## Vibrio cholerae Isoleucine--tRNA ligase (ileS)

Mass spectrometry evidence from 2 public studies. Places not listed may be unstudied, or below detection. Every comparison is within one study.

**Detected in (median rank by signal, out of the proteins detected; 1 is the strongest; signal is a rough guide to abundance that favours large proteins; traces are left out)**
  cultured cells | #79 of 2200 (1 study)

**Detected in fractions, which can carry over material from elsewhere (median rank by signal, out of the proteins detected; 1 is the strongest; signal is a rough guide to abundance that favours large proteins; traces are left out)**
  cultured cells, membranes | #390 of 1700 (1 study)

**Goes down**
  rpoN knockout vs wild type [Vibrio cholerae cells]: 1.3× (n=4)
  luxO knockout vs wild type [Vibrio cholerae cells]: 1.4× (n=4)